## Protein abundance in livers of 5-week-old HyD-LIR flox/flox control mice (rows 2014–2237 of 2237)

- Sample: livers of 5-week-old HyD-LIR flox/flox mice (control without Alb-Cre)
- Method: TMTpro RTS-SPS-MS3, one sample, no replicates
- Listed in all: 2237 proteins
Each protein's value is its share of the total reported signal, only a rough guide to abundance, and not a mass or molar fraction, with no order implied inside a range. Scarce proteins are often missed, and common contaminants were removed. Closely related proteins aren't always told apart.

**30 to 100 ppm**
Gene name	Name
Abcb4	Phosphatidylcholine translocator ABCB4
Akap13	A-kinase anchor protein 13
Aldoa	Fructose-bisphosphate aldolase A
Alg14	UDP-N-acetylglucosamine transferase subunit ALG14
Alyref	THO complex subunit 4
Arhgap25	Rho GTPase-activating protein 25
Atad1	Outer mitochondrial transmembrane helix translocase
Atm	Serine-protein kinase ATM
Atp5f1d	ATP synthase F(1) complex subunit delta, mitochondrial
Bin1	Myc box-dependent-interacting protein 1
Brcc3	Lys-63-specific deubiquitinase BRCC36
Ca2	Carbonic anhydrase 2
Cfp	Properdin
Clasp2	CLIP-associating protein 2
Crnkl1	Crooked neck-like protein 1
Dennd5a	DENN domain-containing protein 5A
Dhrs7b	Dehydrogenase/reductase SDR family member 7B
Dnajc10	DnaJ homolog subfamily C member 10
Dnajc9	DnaJ homolog subfamily C member 9
Dst	Dystonin
Endog	Endonuclease G, mitochondrial
F12	Coagulation factor XII
F13b	Coagulation factor XIII B chain
Fam91a1	Protein FAM91A1
Fchsd2	F-BAR and double SH3 domains protein 2
Frmd4b	FERM domain-containing protein 4B
Gcat	2-amino-3-ketobutyrate coenzyme A ligase, mitochondrial
Gnb2	Guanine nucleotide-binding protein G(I)/G(S)/G(T) subunit beta-2
Gps1	COP9 signalosome complex subunit 1
Gpx7	Glutathione peroxidase 7
Grn	Progranulin
Gstp2	Glutathione S-transferase P 2
Gtpbp3	5-taurinomethyluridine-[tRNA] synthase subunit GTPB3, mitochondrial
Hdgfl2	Hepatoma-derived growth factor-related protein 2
Hebp1	Heme-binding protein 1
Inppl1	Phosphatidylinositol 3,4,5-trisphosphate 5-phosphatase 2
Jagn1	Protein jagunal homolog 1
Jak1	Tyrosine-protein kinase JAK1
Lama5	Laminin subunit alpha-5
Larp4	La-related protein 4
Ldlrap1	Low density lipoprotein receptor adapter protein 1
Mdp1	Magnesium-dependent phosphatase 1
Mipep	Mitochondrial intermediate peptidase
Mospd2	Motile sperm domain-containing protein 2
Mtm1	Myotubularin
Myh1	Myosin-1
Myl12b	Myosin regulatory light chain 12B
Ncstn	Nicastrin
Nenf	Neudesin
Numb	Protein numb homolog
Otub1	Ubiquitin thioesterase OTUB1
Paics	Bifunctional phosphoribosylaminoimidazole carboxylase/phosphoribosylaminoimidazole succinocarboxamide synthetase
Pakap	PALM2-AKAP2 fusion protein
Pbld2	Phenazine biosynthesis-like domain-containing protein 2
Pdlim5	PDZ and LIM domain protein 5
Pithd1	PITH domain-containing protein 1
Plxnb1	Plexin-B1
Ppif	Peptidyl-prolyl cis-trans isomerase F, mitochondrial
Ppil2	RING-type E3 ubiquitin-protein ligase PPIL2
Ppp4r1	Serine/threonine-protein phosphatase 4 regulatory subunit 1
Prkcb	Protein kinase C beta type
Prrc2b	Protein PRRC2B
Psmb10	Proteasome subunit beta type-10
Psme2	Proteasome activator complex subunit 2
Psme4	Proteasome activator complex subunit 4
Ptgr3	Prostaglandin reductase-3
Ptpmt1	Phosphatidylglycerophosphatase and protein-tyrosine phosphatase 1
Ptpn3	Tyrosine-protein phosphatase non-receptor type 3
Rab5a	Ras-related protein Rab-5A
Raly	RNA-binding protein Raly
Rap2b	Ras-related protein Rap-2b
Rapgef4	Rap guanine nucleotide exchange factor 4
Rcc1	Regulator of chromosome condensation
Rilp	Rab-interacting lysosomal protein
Rps6	Small ribosomal subunit protein eS6
Rps6kb1	Ribosomal protein S6 kinase beta-1
Rsrc2	Arginine/serine-rich coiled-coil protein 2
Sbno1	Protein strawberry notch homolog 1
Sec13	Protein SEC13 homolog
Sfn	14-3-3 protein sigma
Sh3kbp1	SH3 domain-containing kinase-binding protein 1
Sirt5	NAD-dependent protein deacylase sirtuin-5, mitochondrial
Slc25a10	Mitochondrial dicarboxylate carrier
Slc25a24	Mitochondrial adenyl nucleotide antiporter SLC25A24
Slc35d1	Nucleotide sugar transporter SLC35D1
Smg1	Serine/threonine-protein kinase SMG1
Stard13	StAR-related lipid transfer protein 13
Taco1	Translational activator of cytochrome c oxidase 1
Tanc1	Protein TANC1
Taok1	Serine/threonine-protein kinase TAO1
Tbc1d10b	TBC1 domain family member 10B
Tbce	Tubulin-specific chaperone E
Uba52	Ubiquitin-ribosomal protein eL40 fusion protein
Uba6	Ubiquitin-like modifier-activating enzyme 6
Ube2o	(E3-independent) E2 ubiquitin-conjugating enzyme UBE2O
Ubxn1	UBX domain-containing protein 1
Vps28	Vacuolar protein sorting-associated protein 28 homolog
Wasf2	Actin-binding protein WASF2
Washc5	WASH complex subunit 5
Wdr13	WD repeat-containing protein 13
Wnk1	Serine/threonine-protein kinase WNK1
Wwp2	NEDD4-like E3 ubiquitin-protein ligase WWP2

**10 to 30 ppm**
Gene name	Protein name
Acot8	Acyl-coenzyme A thioesterase 8
Ahdc1	Transcription factor Gibbin
Anpep	Aminopeptidase N
Ap3d1	AP-3 complex subunit delta-1
Arhgef1	Rho guanine nucleotide exchange factor 1
B4galnt1	Beta-1,4 N-acetylgalactosaminyltransferase 1
Babam1	BRISC and BRCA1-A complex member 1
Bcar1	Breast cancer anti-estrogen resistance protein 1
Bpnt1	3'(2'),5'-bisphosphate nucleotidase 1
Brd2	Bromodomain-containing protein 2
Carhsp1	Calcium-regulated heat stable protein 1
Cc2d1b	Coiled-coil and C2 domain-containing protein 1B
Chid1	Chitinase domain-containing protein 1
Chmp6	Charged multivesicular body protein 6
Ckm	Creatine kinase M-type
Clasp1	CLIP-associating protein 1
Clip2	CAP-Gly domain-containing linker protein 2
Col6a6	Collagen alpha-6(VI) chain
Commd1	COMM domain-containing protein 1
Cpne1	Copine-1
Cpsf6	Cleavage and polyadenylation specificity factor subunit 6
Cpsf7	Cleavage and polyadenylation specificity factor subunit 7
Csnk2b	Casein kinase II subunit beta
Ctrb1	Chymotrypsinogen B
Cul4a	Cullin-4A
Ddx3x	ATP-dependent RNA helicase DDX3X
Derl1	Derlin-1
Diablo	Diablo IAP-binding mitochondrial protein
Dido1	Death-inducer obliterator 1
Dlg1	Disks large homolog 1
Dmd	Dystrophin
Edc4	Enhancer of mRNA-decapping protein 4
Eef1b	Elongation factor 1-beta
Eif2b5	Translation initiation factor eIF2B subunit epsilon
Eif3c	Eukaryotic translation initiation factor 3 subunit C
Eif3m	Eukaryotic translation initiation factor 3 subunit M
Eml4	Echinoderm microtubule-associated protein-like 4
Fam20a	Pseudokinase FAM20A
Fcsk	L-fucose kinase
Fdxr	NADPH:adrenodoxin oxidoreductase, mitochondrial
Fus	RNA-binding protein FUS
Gfap	Glial fibrillary acidic protein
Git1	ARF GTPase-activating protein GIT1
Gmpr2	GMP reductase 2
Gnpnat1	Glucosamine 6-phosphate N-acetyltransferase
Grb2	Growth factor receptor-bound protein 2
Gsr	Glutathione reductase, mitochondrial
Gstm3	Glutathione S-transferase Mu 3
H2-D1	H-2 class I histocompatibility antigen, D-D alpha chain
Hagh	Hydroxyacylglutathione hydrolase, mitochondrial
Hnrnpa3	Heterogeneous nuclear ribonucleoprotein A3
Ipo11	Importin-11
Isoc2a	Isochorismatase domain-containing protein 2A
Klhl22	Kelch-like protein 22
Lama4	Laminin subunit alpha-4
Lamb2	Laminin subunit beta-2
Maoa	Amine oxidase [flavin-containing] A
Map7	Ensconsin
Map7d1	MAP7 domain-containing protein 1
Mier1	Mesoderm induction early response protein 1
Msi2	RNA-binding protein Musashi homolog 2
Mta3	Metastasis-associated protein MTA3
Mup3	Major urinary protein 3
Myh7	Myosin-7
Myl6	Myosin light polypeptide 6
Myof	Myoferlin
Nadk2	NAD kinase 2, mitochondrial
Nasp	Nuclear autoantigenic sperm protein
Nfkb1	Nuclear factor NF-kappa-B p105 subunit
Nol3	Nucleolar protein 3
Npm3	Nucleoplasmin-3
Ogfr	Opioid growth factor receptor
Pcolce	Procollagen C-endopeptidase enhancer 1
Pgp	Glycerol-3-phosphate phosphatase
Pitpna	Phosphatidylinositol transfer protein alpha isoform
Pls1	Plastin-1
Pmm2	Phosphomannomutase 2
Pofut1	GDP-fucose protein O-fucosyltransferase 1
Ppp4c	Serine/threonine-protein phosphatase 4 catalytic subunit
Prkca	Protein kinase C alpha type
Psma6	Proteasome subunit alpha type-6
Psmg3	Proteasome assembly chaperone 3
Ptges2	Prostaglandin E synthase 2
Pxn	Paxillin
Pycr3	Pyrroline-5-carboxylate reductase 3
Rbm15	RNA-binding protein 15
Sdf2l1	Stromal cell-derived factor 2-like protein 1
Septin5	Septin-5
Shroom3	Protein Shroom3
Skap2	Src kinase-associated phosphoprotein 2
Smad4	Mothers against decapentaplegic homolog 4
Sowahc	Ankyrin repeat domain-containing protein SOWAHC
Sqstm1	Sequestosome-1
Sult1c2	Sulfotransferase 1C2
Sun1	SUN domain-containing protein 1
Syne2	Nesprin-2
Tbcc	Tubulin-specific chaperone C
Tbl1x	F-box-like/WD repeat-containing protein TBL1X
Tgfb1i1	Transforming growth factor beta-1-induced transcript 1 protein
Tnrc6b	Trinucleotide repeat-containing gene 6B protein
Tns2	Tensin-2
Traf2	TNF receptor-associated factor 2
Trrap	Transformation/transcription domain-associated protein
Ttll12	Tubulin--tyrosine ligase-like protein 12
Tuba1a	Tubulin alpha-1A chain
Was	Actin nucleation-promoting factor WAS
Ybx3	Y-box-binding protein 3
Zbp1	Z-DNA-binding protein 1

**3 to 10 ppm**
Symbol	Protein
Actn2	Alpha-actinin-2
Actn3	Alpha-actinin-3
Azi2	5-azacytidine-induced protein 2
Cdc42ep4	Cdc42 effector protein 4
Clu	Clusterin
Dnajc7	DnaJ homolog subfamily C member 7
Knop1	Lysine-rich nucleolar protein 1
Me1	NADP-dependent malic enzyme
Myh8	Myosin-8
Osbpl3	Oxysterol-binding protein-related protein 3
P3h3	Prolyl 3-hydroxylase 3
Rnh1	Ribonuclease inhibitor
Timm8b	Mitochondrial import inner membrane translocase subunit Tim8 B
Trip4	Activating signal cointegrator 1